# Ribulose-5-phosphate reductase 1 (tarJ) in Staphylococcus aureus

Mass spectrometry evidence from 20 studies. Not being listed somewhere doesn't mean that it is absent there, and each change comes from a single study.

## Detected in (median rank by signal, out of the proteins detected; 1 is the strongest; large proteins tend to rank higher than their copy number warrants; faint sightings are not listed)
cultured cells; #350 of 1400 (18 studies, middle half 230 to 470)

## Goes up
crizotinib (0.5x MIC, 1 h) vs untreated, in S. aureus Newman cultured in TSB: 2.2× (n=3)
6 µM L15 (5 h) vs DMSO, in Staphylococcus aureus USA300 Lac (JE2) cells: 1.6× (n=4)
growth on bovine serum vs growth on BHI, in Staphylococcus aureus JE2 (MRSA) cultures grown on agar: 2.4× (n=5)
growth in milk vs growth on BHI, in Staphylococcus aureus JE2 (MRSA) cultures grown on agar: 2.9× (n=5)

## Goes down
crizotinib (0.5x MIC, 2 h) vs untreated, in S. aureus Newman cultured in TSB: 5.7× (n=3)
monensin-resistant mutant 3 vs susceptible parent strain, in Staphylococcus aureus USA300 JE2 strains grown in Mueller-Hinton broth: 1.4× (n=2)
16 h vs 3 h of growth, in secreted proteins from Staphylococcus aureus USA300 LAC cultures grown in TSB: 3.6× (n=4)